**Protein inventory of Douglas fir (Pseudotsuga menziesii) embryogenic mass with immature somatic embryos (1 to 351 of 3159)**

Embryogenic mass is a proliferating tissue culture made of early-stage somatic embryos and their suspensor cells; it was obtained by re-initiating somatic embryogenesis from a mature somatic embryo of Douglas fir. Total protein was analysed by label-free shotgun proteomics and identified against predicted Douglas fir gene models.

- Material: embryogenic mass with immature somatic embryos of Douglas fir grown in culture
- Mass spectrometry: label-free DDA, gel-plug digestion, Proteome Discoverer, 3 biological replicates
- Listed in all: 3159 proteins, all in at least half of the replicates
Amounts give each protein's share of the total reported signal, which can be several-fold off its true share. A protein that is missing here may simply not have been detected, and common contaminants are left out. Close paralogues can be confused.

| rank | gene or accession | description | share (ppm) |
| --- | --- | --- | --- |
| 1 | PSME_00004940-RA | stromal 70 kDa heat shock-related protein, chloroplastic-like | 15000 |
| 2 | PSME_00015394-RA | glyceraldehyde-3-phosphate dehydrogenase GAPCP2, chloroplastic | 11000 |
| 3 | PSME_00024031-RA | UF642 l-GalL-responsive protein 1 | 11000 |
| 4 | PSME_00049840-RA | heat shock protein 90-2-like | 8400 |
| 5 | PSME_00055207-RA | heat shock cognate 70 kDa protein 2-like | 7600 |
| 6 | PSME_00019501-RA | mitochondrial outer membrane protein porin of 36 kDa | 7600 |
| 7 | PSME_00046026-RA | laccase-7-like | 7100 |
| 8 | PSME_00013040-RA | ATP synthase subunit beta, mitochondrial | 6600 |
| 9 | PSME_00044050-RA | peptidyl-prolyl cis-trans isomerase | 6100 |
| 10 | PSME_00033903-RA | L-ascorbate peroxidase, cytosolic | 5900 |
| 11 | PSME_00047489-RA | elongation factor 1-alpha isoform 1 | 5000 |
| 12 | PSME_00012089-RA | phospholipase D alpha 1-like | 4700 |
| 13 | PSME_00003087-RA |  | 4400 |
| 14 | PSME_00031420-RA | protein BONZAI 1-like | 4400 |
| 15 | PSME_00040849-RA | ATP synthase F1 subunit 1 (mitochondrion) | 4200 |
| 16 | PSME_00051002-RA | 7-deoxyloganetin glucosyltransferase-like | 4000 |
| 17 | PSME_00027607-RA | tubulin beta-1 chain | 3800 |
| 18 | PSME_00044294-RA | 60S acidic ribosomal protein P0-like | 3700 |
| 19 | PSME_00007414-RA | heat shock 70 kDa protein, mitochondrial | 3600 |
| 20 | PSME_00009009-RA | adenosylhomocysteinase 1-like isoform X1 | 3600 |
| 21 | PSME_00004950-RA | Adenosine kinase 2 | 3300 |
| 22 | PSME_00031581-RA | target of Myb protein 1 | 3300 |
| 23 | PSME_00028491-RA | probable alpha-glucosidase Os06g0675700 isoform X1 | 3300 |
| 24 | PSME_00011955-RA | enolase 2 | 3200 |
| 25 | PSME_00039876-RA | early nodulin-like protein 2 | 3200 |
| 26 | PSME_00002021-RA | serine carboxypeptidase-like 45 | 3100 |
| 27 | PSME_00054687-RA | guanine nucleotide-binding protein subunit beta-like protein | 3100 |
| 28 | PSME_00000339-RA | 60S ribosomal protein L11-1-like | 3100 |
| 29 | PSME_00042167-RA | transketolase, chloroplastic | 3100 |
| 30 | PSME_00007666-RA | 40S ribosomal protein S20-2-like | 3000 |
| 31 | PSME_00048212-RA |  | 3000 |
| 32 | PSME_00019895-RA | malate dehydrogenase, mitochondrial-like | 3000 |
| 33 | PSME_00039826-RA | probable fructose-bisphosphate aldolase 3, chloroplastic | 2900 |
| 34 | PSME_00046007-RA | alpha-1,4-glucan-protein synthase | 2900 |
| 35 | PSME_00005810-RA | elongation factor 1-delta-like | 2900 |
| 36 | PSME_00005507-RA | peroxidase 12-like | 2800 |
| 37 | PSME_00043108-RA | eukaryotic translation elongation factor, putative | 2700 |
| 38 | PSME_00001070-RA | Alcohol dehydrogenase 1 | 2700 |
| 39 | PSME_00051003-RA | heat shock cognate 70 kDa protein 2 | 2700 |
| 40 | PSME_00049252-RA | porin family protein | 2700 |
| 41 | PSME_00053040-RA | 60S ribosomal L12-like protein | 2700 |
| 42 | PSME_00036835-RA | peroxidase 72-like | 2600 |
| 43 | PSME_00044639-RA | 40S ribosomal protein SA | 2600 |
| 44 | PSME_00017098-RA | nucleoside diphosphate kinase 1 | 2600 |
| 45 | PSME_00044624-RA | glutelin type-A 1-like | 2600 |
| 46 | PSME_00003829-RA |  | 2500 |
| 47 | PSME_00039570-RA |  | 2500 |
| 48 | PSME_00023043-RA | monodehydroascorbate reductase | 2500 |
| 49 | PSME_00009972-RA | glyceraldehyde-3-phosphate dehydrogenase, cytosolic | 2500 |
| 50 | PSME_00011075-RA | chaperonin CPN60-2, mitochondrial | 2500 |
| 51 | PSME_00033213-RA | serine carboxypeptidase-like 45 | 2500 |
| 52 | PSME_00041516-RA | GDSL esterase/lipase At4g01130 isoform X1 | 2500 |
| 53 | PSME_00025791-RA | triosephosphate isomerase, chloroplastic | 2400 |
| 54 | PSME_00036730-RA | glutamate dehydrogenase 1 | 2400 |
| 55 | PSME_00004511-RA | KH domain-containing protein At4g18375-like isoform X2 | 2300 |
| 56 | PSME_00055106-RA |  | 2300 |
| 57 | PSME_00001652-RA | NADH dehydrogenase | 2300 |
| 58 | PSME_00011989-RA | histone deacetylase HDT2-like | 2200 |
| 59 | PSME_00050084-RA | 60S ribosomal protein L9 | 2200 |
| 60 | PSME_00002038-RA | protein disulfide-isomerase | 2200 |
| 61 | PSME_00018575-RA | KH domain-containing protein At4g18375 | 2200 |
| 62 | PSME_00007202-RA | protein BONZAI 3 | 2200 |
| 63 | PSME_00026767-RA | glutamine synthetase cytosolic isozyme 1 | 2200 |
| 64 | PSME_00016232-RA | endoglucanase 23-like | 2100 |
| 65 | PSME_00010183-RA | Triosephosphate isomerase isoform 1 | 2100 |
| 66 | PSME_00028204-RA | 3-demethylubiquinone-9 3-methyltransferase domain protein | 2100 |
| 67 | PSME_00000091-RA | dihydrolipoyl dehydrogenase, mitochondrial-like | 2100 |
| 68 | PSME_00010184-RA | triosphosphate isomerase-like protein | 2100 |
| 69 | PSME_00005464-RA | peroxiredoxin-2B-like | 2100 |
| 70 | PSME_00047882-RA | 14-3-3-like protein | 2000 |
| 71 | PSME_00010812-RA | endoplasmin homolog | 2000 |
| 72 | PSME_00008710-RA | chaperonin CPN60-like 2, mitochondrial-like | 2000 |
| 73 | PSME_00037309-RA | 40S ribosomal protein S5 | 1900 |
| 74 | PSME_00005303-RA | heat shock protein 90-1 | 1900 |
| 75 | PSME_00023768-RA |  | 1900 |
| 76 | PSME_00051304-RA | actin-7-like isoform X1 | 1900 |
| 77 | PSME_00005905-RA | serine carboxypeptidase-like protein | 1900 |
| 78 | PSME_00010622-RA | formin-like protein 20 | 1900 |
| 79 | PSME_00014646-RA | KH domain-containing protein At4g18375 | 1900 |
| 80 | PSME_00009870-RA | aspartate aminotransferase, chloroplastic | 1900 |
| 81 | PSME_00008017-RA | poly(rC)-binding protein 1 isoform X1 | 1800 |
| 82 | PSME_00017936-RA | dihydrolipoyllysine-residue acetyltransferase component 2 of pyruvate dehydrogenase complex, mitochondrial-like isoform X2 | 1800 |
| 83 | PSME_00002216-RA | formin-like protein 5 | 1800 |
| 84 | PSME_00054279-RA | pathogenesis-related protein PR-4-like | 1800 |
| 85 | PSME_00037655-RA | GTP-binding nuclear protein Ran-A1 | 1800 |
| 86 | PSME_00005557-RA | cucumber peeling cupredoxin | 1800 |
| 87 | PSME_00021389-RA | mitochondrial phosphate carrier protein 3, mitochondrial | 1800 |
| 88 | PSME_00030801-RA | glycine-rich RNA-binding protein GRP1A-like | 1800 |
| 89 | PSME_00036951-RA | UBP1-associated protein 2A-like | 1700 |
| 90 | PSME_00011197-RA | ras GTPase-activating protein-binding protein 1-like | 1700 |
| 91 | PSME_00002055-RA | pyruvate dehydrogenase E1 component subunit beta-2, mitochondrial | 1700 |
| 92 | PSME_00026727-RA | peroxidase 36-like | 1700 |
| 93 | PSME_00030803-RA | nucleosome assembly protein 1 | 1700 |
| 94 | PSME_00039689-RA | malate dehydrogenase | 1700 |
| 95 | PSME_00049527-RA | eukaryotic initiation factor 4A-14 | 1700 |
| 96 | PSME_00037764-RA | peptidyl-prolyl cis-trans isomerase | 1700 |
| 97 | PSME_00004177-RA | V-type proton ATPase catalytic subunit A | 1700 |
| 98 | PSME_00055738-RA | pathogenesis-related protein 5-like | 1700 |
| 99 | PSME_00025749-RA | proliferation-associated protein 2G4 isoform X1 | 1700 |
| 100 | PSME_00022272-RA | 3-ketoacyl-acyl carrier protein synthase I isoform 1 | 1700 |
| 101 | PSME_00002140-RA | actin | 1600 |
| 102 | PSME_00037808-RA | mitochondrial outer membrane protein porin of 34 kDa | 1600 |
| 103 | PSME_00014266-RA | protein disulfide-isomerase like 2-1 | 1600 |
| 104 | PSME_00033711-RA | triosephosphate isomerase, chloroplastic | 1600 |
| 105 | PSME_00016408-RA | heat shock 70 kDa protein 15-like | 1600 |
| 106 | PSME_00002058-RA | UTP--glucose-1-phosphate uridylyltransferase-like | 1600 |
| 107 | PSME_00003827-RA | 3-ketoacyl-CoA thiolase 2, peroxisomal | 1600 |
| 108 | PSME_00000537-RA | ruBisCO large subunit-binding protein subunit alpha isoform X1 | 1600 |
| 109 | PSME_00014358-RA | beta-fructofuranosidase, insoluble isoenzyme CWINV1 isoform X1 | 1600 |
| 110 | PSME_00020262-RA | histone H3.2 | 1600 |
| 111 | PSME_00011991-RA | actin-like | 1600 |
| 112 | PSME_00023734-RA | T-complex protein 1 subunit delta-like | 1500 |
| 113 | PSME_00023326-RA | serine carboxypeptidase-like 45 | 1500 |
| 114 | PSME_00020689-RA | lysosomal beta glucosidase | 1500 |
| 115 | PSME_00000788-RA |  | 1500 |
| 116 | PSME_00044178-RA | heterogeneous nuclear ribonucleoprotein 1 | 1500 |
| 117 | PSME_00046146-RA | tryptophan synthase beta chain 1 | 1500 |
| 118 | PSME_00050706-RA |  | 1500 |
| 119 | PSME_00001751-RA | UBP1-associated protein 2C-like | 1500 |
| 120 | PSME_00014556-RA | elongation factor 1-alpha isoform 1 | 1500 |
| 121 | PSME_00013238-RA | phosphoglucomutase, cytoplasmic 2 | 1500 |
| 122 | PSME_00010903-RA | luminal-binding protein | 1500 |
| 123 | PSME_00030056-RA | luminal-binding protein 5 | 1500 |
| 124 | PSME_00031527-RA | major allergen Pru ar 1 | 1500 |
| 125 | PSME_00000532-RA | ketol-acid reductoisomerase, chloroplastic | 1500 |
| 126 | ALDOA | Fructose-bisphosphate aldolase A | 1400 |
| 127 | PSME_00029244-RA | nucleolin | 1400 |
| 128 | PSME_00056527-RA | enolase | 1400 |
| 129 | PSME_00047208-RA | glycine-rich RNA-binding protein 3, mitochondrial | 1400 |
| 130 | PSME_00016801-RA | mitochondrial dicarboxylate/tricarboxylate transporter DTC | 1400 |
| 131 | PSME_00033636-RA | 60S ribosomal protein L18a | 1400 |
| 132 | PSME_00052834-RA | malate dehydrogenase, chloroplastic-like isoform X1 | 1400 |
| 133 | PSME_00022451-RA | adenosylhomocysteinase | 1400 |
| 134 | PSME_00049163-RA | glycine-rich RNA-binding protein blt801-like | 1400 |
| 135 | PSME_00047298-RA | aldose 1-epimerase-like | 1300 |
| 136 | PSME_00036946-RA | KH domain-containing protein At4g18375-like | 1300 |
| 137 | PSME_00023023-RA | 2,3-bisphosphoglycerate-independent phosphoglycerate mutase | 1300 |
| 138 | PSME_00001582-RA | succinyl-CoA ligase | 1300 |
| 139 | PSME_00016340-RA | alpha-mannosidase 2x | 1300 |
| 140 | PSME_00050055-RA | probable NAD(P)H dehydrogenase (quinone) FQR1-like 1 | 1300 |
| 141 | PSME_00007531-RA | translationally-controlled tumor protein homolog | 1300 |
| 142 | PSME_00044328-RA | 14-3-3-like protein | 1300 |
| 143 | PSME_00043603-RA | lipoxygenase homology domain-containing protein 1-like | 1300 |
| 144 | PSME_00015545-RA | elongation factor Tu, mitochondrial-like isoform X1 | 1300 |
| 145 | PSME_00002484-RA | pyrophosphate-dependent phosphofructokinase alpha subunit family protein | 1300 |
| 146 | PSME_00002692-RA | L-ascorbate oxidase homolog | 1300 |
| 147 | PSME_00040085-RA | NADP-dependent D-sorbitol-6-phosphate dehydrogenase | 1300 |
| 148 | PSME_00011261-RA | patellin-3-like | 1300 |
| 149 | PSME_00014373-RA | thiol protease aleurain-like | 1300 |
| 150 | PSME_00034436-RA | inositol-3-phosphate synthase isoform X1 | 1300 |
| 151 | PSME_00033899-RA | protein FLX-like 3 | 1300 |
| 152 | PSME_00052572-RA | zerumbone synthase | 1300 |
| 153 | PSME_00000846-RA | D-3-phosphoglycerate dehydrogenase 1, chloroplastic | 1200 |
| 154 | PSME_00005306-RA | aconitate hydratase, cytoplasmic | 1200 |
| 155 | PSME_00005683-RA | calreticulin-like | 1200 |
| 156 | PSME_00013486-RA | ATP synthase subunit gamma, mitochondrial | 1200 |
| 157 | PSME_00010569-RA | proteasome subunit alpha type-3-like | 1200 |
| 158 | PSME_00025180-RA | ATP synthase subunit beta vacuolar, putative | 1200 |
| 159 | PSME_00013135-RA | U1 small nuclear ribonucleoprotein A-like | 1200 |
| 160 | PSME_00005939-RA | calnexin homolog | 1200 |
| 161 | PSME_00028718-RA | S-adenosylmethionine synthase 2 | 1200 |
| 162 | PSME_00017689-RA | pathogenesis-related protein 1-like protein | 1200 |
| 163 | PSME_00016824-RA | putative heterogeneous nuclear ribonucleoprotein A1-like 3 | 1200 |
| 164 | PSME_00021323-RA | probable fructokinase-1 | 1200 |
| 165 | PSME_00011241-RA | polyadenylate-binding protein RBP45-like isoform X1 | 1200 |
| 166 | PSME_00029276-RA | cysteine proteinase RD19a-like | 1200 |
| 167 | PSME_00019022-RA | cysteine synthase | 1200 |
| 168 | PSME_00021535-RA | aspartate-semialdehyde dehydrogenase | 1100 |
| 169 | PSME_00019500-RA | aspartic proteinase A1-like | 1100 |
| 170 | PSME_00015897-RA | 60S ribosomal protein L23 | 1100 |
| 171 | PSME_00003660-RA | tubulin beta chain | 1100 |
| 172 | PSME_00003830-RA |  | 1100 |
| 173 | PSME_00032906-RA | 20 kDa chaperonin, chloroplastic | 1100 |
| 174 | PSME_00010844-RA | mitochondrial-processing peptidase subunit alpha-like | 1100 |
| 175 | PSME_00001055-RA | 70 kDa peptidyl-prolyl isomerase-like isoform X1 | 1100 |
| 176 | PSME_00042951-RA | eukaryotic translation initiation factor 5A-2-like | 1100 |
| 177 | PSME_00034333-RA | leucine aminopeptidase 1-like | 1100 |
| 178 | PSME_00005308-RA | histone deacetylase HDT2-like | 1100 |
| 179 | PSME_00015004-RA |  | 1100 |
| 180 | PSME_00003492-RA | polyadenylate-binding protein 2 | 1100 |
| 181 | PSME_00020559-RA | 40S ribosomal protein S27-2 | 1100 |
| 182 | PSME_00001771-RA | eukaryotic translation initiation factor 5A-3 | 1100 |
| 183 | PSME_00039428-RA | DEAD-box ATP-dependent RNA helicase 53 | 1100 |
| 184 | PSME_00007036-RA | serpin-ZX | 1100 |
| 185 | PSME_00002345-RA | aspartate aminotransferase, mitochondrial | 1100 |
| 186 | PSME_00036125-RA | elongation factor 1-delta-like | 1100 |
| 187 | PSME_00007702-RA | 60S ribosomal protein L28-2-like | 1100 |
| 188 | PSME_00007616-RA | 40S ribosomal protein SA | 1000 |
| 189 | PSME_00008789-RA | pyruvate kinase, cytosolic isozyme | 1000 |
| 190 | PSME_00017878-RA | KH domain-containing protein At5g56140 isoform X1 | 1000 |
| 191 | PSME_00000058-RA | chaperonin 60 subunit beta 2, chloroplastic isoform X2 | 1000 |
| 192 | PSME_00015642-RA | staphylococcal nuclease domain-containing protein 1 | 1000 |
| 193 | PSME_00011671-RA | exportin-7 isoform X1 | 1000 |
| 194 | PSME_00000801-RA | cyclophilin, putative | 1000 |
| 195 | PSME_00025967-RA | calreticulin-like | 1000 |
| 196 | PSME_00020743-RA | 3-phosphoshikimate 1-carboxyvinyltransferase 2 | 1000 |
| 197 | PSME_00036632-RA | eukaryotic translation initiation factor isoform 4G-1-like | 1000 |
| 198 | PSME_00050271-RA | pyruvate kinase, cytosolic isozyme | 1000 |
| 199 | PSME_00050044-RA | thioredoxin H4-1 | 1000 |
| 200 | PSME_00008887-RA | probable mitochondrial-processing peptidase subunit beta | 1000 |
| 201 | PSME_00037425-RA | transaldolase-like protein | 1000 |
| 202 | PSME_00017732-RA | coatomer subunit gamma-2 | 990 |
| 203 | PSME_00000001-RA | Superoxide dismutase | 990 |
| 204 | PSME_00028642-RA | aspartate aminotransferase, cytoplasmic | 990 |
| 205 | PSME_00016911-RA | NADP-dependent isocitrate dehydrogenase | 990 |
| 206 | PSME_00011984-RA | 40S ribosomal protein S18 isoform X1 | 990 |
| 207 | PSME_00042401-RA | phosphoglycerate kinase, chloroplastic | 980 |
| 208 | PSME_00013579-RA | DEAD-box ATP-dependent RNA helicase 56 | 980 |
| 209 | PSME_00000376-RA | probable histone H2B.1-like | 980 |
| 210 | PSME_00000112-RA | oligouridylate-binding protein 1-like isoform X2 | 980 |
| 211 | PSME_00002671-RA | 60S ribosomal protein L23a-like | 970 |
| 212 | PSME_00033660-RA | probable histone H2A.7 | 970 |
| 213 | PSME_00005064-RA | protein disulfide isomerase-like 2-3 | 970 |
| 214 | PSME_00001340-RA | succinate dehydrogenase | 960 |
| 215 | PSME_00024504-RA | 60S ribosomal protein L22-2 | 960 |
| 216 | PSME_00018456-RA | T-complex protein 1 subunit beta | 960 |
| 217 | PSME_00037374-RA | glucan endo-1,3-beta-glucosidase-like | 960 |
| 218 | PSME_00044770-RA | 40S ribosomal protein S11 isoform X2 | 950 |
| 219 | PSME_00023409-RA | argininosuccinate synthase, chloroplastic-like | 940 |
| 220 | PSME_00043453-RA | nuclear transport factor 2 | 940 |
| 221 | PSME_00052764-RA | histone H2AX | 940 |
| 222 | PSME_00035279-RA | bifunctional L-3-cyanoalanine synthase/cysteine synthase 2, mitochondrial isoform X1 | 930 |
| 223 | PSME_00039064-RA | proteasome subunit beta type-7-A | 930 |
| 224 | PSME_00028107-RA | UDP-glucose 6-dehydrogenase 4 | 930 |
| 225 | PSME_00007776-RA | protein disulfide isomerase-like protein | 930 |
| 226 | PSME_00019526-RA | selenium-binding protein 1 | 920 |
| 227 | PSME_00007624-RA | N-terminal nucleophile aminohydrolases (Ntn hydrolases) superfamily protein isoform 1 | 920 |
| 228 | PSME_00008228-RA | glycerophosphodiester phosphodiesterase GDPDL6 | 910 |
| 229 | PSME_00019786-RA | elongation factor 1-gamma | 910 |
| 230 | PSME_00051045-RA | aspartate aminotransferase, chloroplastic isoform X1 | 910 |
| 231 | PSME_00036307-RA | basic 7S globulin-like | 910 |
| 232 | PSME_00004437-RA | aminopeptidase M1 | 910 |
| 233 | PSME_00031639-RA | zinc finger CCCH domain-containing protein 14-like | 910 |
| 234 | PSME_00000452-RA | alcohol dehydrogenase class-3 | 900 |
| 235 | PSME_00034312-RA | putative phosphatidylglycerol/phosphatidylinositol transfer protein DDB_G0282179 | 900 |
| 236 | PSME_00044973-RA | 60S ribosomal protein L6 | 890 |
| 237 | PSME_00054411-RA | proteasome subunit alpha type-4 | 890 |
| 238 | PSME_00001930-RA | alanine aminotransferase 2 | 890 |
| 239 | PSME_00029619-RA | poly(rC)-binding protein 1-like | 890 |
| 240 | PSME_00028715-RA | prohibitin-1, mitochondrial | 890 |
| 241 | PSME_00018861-RA | T-complex protein 1 subunit theta-like | 890 |
| 242 | PSME_00054428-RA | proteasome subunit alpha type-1-B | 880 |
| 243 | PSME_00010533-RA | 60S ribosomal protein L18-2-like | 870 |
| 244 | PSME_00032340-RA | WEB family protein At5g55860 | 870 |
| 245 | PSME_00005544-RA | TCP-1/cpn60 chaperonin family protein | 860 |
| 246 | PSME_00040532-RA | IAP-like protein 1 isoform 5 | 850 |
| 247 | PSME_00006195-RA | 26S proteasome non-ATPase regulatory subunit 12 homolog A isoform X1 | 850 |
| 248 | PSME_00017817-RA | 40S ribosomal protein S14 | 840 |
| 249 | PSME_00025929-RA | peroxidase 5-like | 840 |
| 250 | PSME_00025508-RA | 40S ribosomal protein S10 | 840 |
| 251 | PSME_00030732-RA | 60S ribosomal protein L5 | 840 |
| 252 | PSME_00011156-RA | peroxisomal fatty acid beta-oxidation multifunctional protein MFP2 | 830 |
| 253 | PSME_00011002-RA | 26S proteasome non-ATPase regulatory subunit 2 homolog A | 830 |
| 254 | PSME_00001299-RA | tetraspanin-8 | 830 |
| 255 | PSME_00025165-RA | DAG protein, chloroplastic-like | 830 |
| 256 | PSME_00018936-RA | probable rhamnose biosynthetic enzyme 1 | 830 |
| 257 | PSME_00034734-RA | 40S ribosomal protein S17 | 830 |
| 258 | PSME_00000380-RA | histone H2B-like | 820 |
| 259 | PSME_00002235-RA | RNA-binding protein Nova-1 isoform X2 | 810 |
| 260 | PSME_00000400-RA | 60S ribosomal protein L21-1 | 810 |
| 261 | PSME_00017291-RA | formate dehydrogenase, mitochondrial | 800 |
| 262 | PSME_00004229-RA | ferredoxin-dependent glutamate synthase 1, chloroplastic/mitochondrial-like | 800 |
| 263 | PSME_00013765-RA | aldehyde dehydrogenase family 2 member B4, mitochondrial-like | 800 |
| 264 | PSME_00016191-RA | sulfite reductase | 790 |
| 265 | PSME_00035462-RA | probable ATP synthase 24 kDa subunit, mitochondrial | 790 |
| 266 | PSME_00025127-RA | spermidine synthase 1 | 780 |
| 267 | PSME_00020416-RA | purple acid phosphatase 23 | 780 |
| 268 | PSME_00045450-RA | Ferredoxin-related | 770 |
| 269 | PSME_00022417-RA | protein FLX-like 1 | 770 |
| 270 | PSME_00042985-RA | purple acid phosphatase 23 isoform X1 | 770 |
| 271 | PSME_00041121-RA | bifunctional aspartokinase/homoserine dehydrogenase 1, chloroplastic-like | 770 |
| 272 | PSME_00006612-RA | polypyrimidine tract-binding protein homolog 3-like isoform X1 | 770 |
| 273 | PSME_00006284-RA | E3 ubiquitin-protein ligase UPL1-like | 770 |
| 274 | PSME_00009588-RA | acyl-CoA-binding domain-containing protein 4-like isoform X2 | 760 |
| 275 | PSME_00025463-RA | peptidyl-prolyl cis-trans isomerase CYP20-2, chloroplastic | 760 |
| 276 | PSME_00018263-RA | importin subunit alpha-1 | 760 |
| 277 | PSME_00012836-RA | intracellular hyaluronan-binding protein 4 isoform X1 | 760 |
| 278 | PSME_00005336-RA | dynamin-2A-like | 760 |
| 279 | PSME_00036457-RA | diaminopimelate decarboxylase 2, chloroplastic-like | 750 |
| 280 | PSME_00033093-RA | laccase-12 | 750 |
| 281 | PSME_00031053-RA | polyadenylate-binding protein RBP45 isoform X1 | 750 |
| 282 | PSME_00000126-RA | methylmalonate-semialdehyde dehydrogenase | 750 |
| 283 | PSME_00012533-RA | 40S ribosomal protein S2-2-like | 750 |
| 284 | PSME_00007049-RA | ADP,ATP carrier protein 1, mitochondrial-like | 750 |
| 285 | PSME_00005860-RA | eukaryotic peptide chain release factor GTP-binding subunit, putative | 740 |
| 286 | PSME_00004273-RA | 20 kDa chaperonin, chloroplastic-like | 740 |
| 287 | PSME_00036862-RA | thaumatin-like protein 1 | 740 |
| 288 | PSME_00016621-RA | 60S ribosomal protein L17-2-like isoform X1 | 740 |
| 289 | PSME_00001293-RA | protein FLX-like 2 | 740 |
| 290 | PSME_00040188-RA | mitochondrial phosphate carrier protein 3, mitochondrial | 730 |
| 291 | PSME_00009938-RA | catalase isozyme 1-like | 730 |
| 292 | PSME_00000781-RA | DNA gyrase subunit A | 730 |
| 293 | PSME_00003206-RA | pre-mRNA-processing factor 39 | 730 |
| 294 | PSME_00001765-RA | guanosine nucleotide diphosphate dissociation inhibitor 2 | 730 |
| 295 | PSME_00000258-RA | 60S ribosomal protein L14-1 | 730 |
| 296 | PSME_00005435-RA | single-stranded DNA-binding protein WHY1, chloroplastic-like isoform X2 | 720 |
| 297 | PSME_00004272-RA | 20 kDa chaperonin, chloroplastic | 720 |
| 298 | PSME_00001475-RA | T-complex protein 1 subunit zeta | 700 |
| 299 | PSME_00041328-RA | poly(rC)-binding-like protein | 700 |
| 300 | PSME_00015628-RA | 60S ribosomal protein L27-3 | 700 |
| 301 | PSME_00016821-RA | 40S ribosomal protein S28 | 700 |
| 302 | PSME_00006978-RA | nucleolin | 700 |
| 303 | PSME_00017753-RA | glycerophosphodiester phosphodiesterase GDPDL3 isoform X1 | 700 |
| 304 | PSME_00005065-RA | protein disulfide isomerase-like 2-3 | 700 |
| 305 | PSME_00013947-RA | hsp70-Hsp90 organizing protein 3 | 700 |
| 306 | PSME_00001072-RA | alcohol dehydrogenase-like | 700 |
| 307 | PSME_00019345-RA | LOW QUALITY PROTEIN: aconitate hydratase, cytoplasmic | 700 |
| 308 | PSME_00013995-RA | Methylenetetrahydrofolate reductase family protein | 700 |
| 309 | PSME_00009560-RA | probable fructokinase-6, chloroplastic | 700 |
| 310 | PSME_00006609-RA | heterogeneous nuclear ribonucleoprotein 1 | 700 |
| 311 | PSME_00034140-RA | probable polygalacturonase isoform X2 | 700 |
| 312 | PSME_00040253-RA |  | 690 |
| 313 | PSME_00001196-RA | proteasome subunit beta type-5 | 690 |
| 314 | PSME_00030573-RA | serine carboxypeptidase-like 45 | 690 |
| 315 | PSME_00055770-RA | leucine-rich repeat extensin-like protein 4 | 690 |
| 316 | PSME_00002566-RA | dihydrolipoyllysine-residue acetyltransferase component 4 of pyruvate dehydrogenase complex, chloroplastic | 690 |
| 317 | PSME_00003753-RA | 60S ribosomal protein L37a-like isoform X1 | 690 |
| 318 | PSME_00002687-RA | L-ascorbate oxidase homolog | 690 |
| 319 | PSME_00027719-RA | uv excision repair protein rad23, putative | 690 |
| 320 | PSME_00022650-RA | 26S protease regulatory subunit 6B homolog | 680 |
| 321 | PSME_00056717-RA | fasciclin-like arabinogalactan protein 8 | 680 |
| 322 | PSME_00000063-RA | Late embryogenesis abundant protein Lea14-A, putative | 680 |
| 323 | PSME_00038759-RA | asparagine--tRNA ligase, cytoplasmic 1-like | 680 |
| 324 | PSME_00000728-RA | Proteasome subunit beta type-6 | 680 |
| 325 | PSME_00001605-RA | 40S ribosomal protein S8-like | 680 |
| 326 | PSME_00052836-RA | aspartic proteinase nepenthesin-1-like | 680 |
| 327 | PSME_00030425-RA | Protein disulfide-isomerase | 680 |
| 328 | PSME_00021428-RA | putative dihydroxy-acid dehydratase, mitochondrial | 680 |
| 329 | PSME_00050958-RA | acetylornithine aminotransferase, mitochondrial-like | 670 |
| 330 | PSME_00000090-RA | 40S ribosomal protein S4-3 | 670 |
| 331 | PSME_00013967-RA | aspartic proteinase-like protein 2 isoform X1 | 670 |
| 332 | PSME_00008453-RA | heat shock 70 kDa protein-like | 670 |
| 333 | PSME_00016870-RA | xylose isomerase-like | 670 |
| 334 | PSME_00000777-RA | 40S ribosomal protein S7-like | 670 |
| 335 | PSME_00047885-RA | erlin-2-B | 670 |
| 336 | PSME_00016809-RA | pyruvate dehydrogenase E1 component subunit alpha, mitochondrial | 660 |
| 337 | PSME_00013000-RA | 40S ribosomal protein S12-like | 660 |
| 338 | PSME_00043533-RA | protein EXORDIUM-like 2 | 660 |
| 339 | PSME_00007486-RA | eukaryotic translation initiation factor 3 subunit I | 650 |
| 340 | PSME_00020297-RA | acid phosphatase, putative | 650 |
| 341 | PSME_00007734-RA | 65-kDa microtubule-associated protein 6 | 650 |
| 342 | PSME_00032468-RA | ubiquitin conjugating enzyme 8, E2 | 650 |
| 343 | PSME_00012606-RA | NAP1-related protein 2-like | 650 |
| 344 | PSME_00008711-RA | proteasome subunit alpha type-2-B | 650 |
| 345 | PSME_00038031-RA | proliferating cell nuclear antigen | 640 |
| 346 | PSME_00010968-RA | T-complex protein 1 subunit gamma | 640 |
| 347 | PSME_00005505-RA | nitrile-specifier protein 5 | 640 |
| 348 | PSME_00014905-RA | FRIGIDA-like protein 4a | 640 |
| 349 | PSME_00033089-RA | aldose 1-epimerase-like | 640 |
| 350 | PSME_00037903-RA | Carbonic anhydrase 2, CA2 isoform 1 | 630 |
| 351 | PSME_00027090-RA | dihydrolipoyllysine-residue succinyltransferase component of 2-oxoglutarate dehydrogenase complex 2, mitochondrial | 630 |

Chaperones (HSP90, HSP70s), translation elongation factors, ribosomal proteins and mitochondrial ATP synthase are prominent, consistent with actively dividing cultured cells. Antioxidant and cell-wall enzymes such as cytosolic ascorbate peroxidase, monodehydroascorbate reductase and class III peroxidases also rank high. All material comes from one embryogenic line.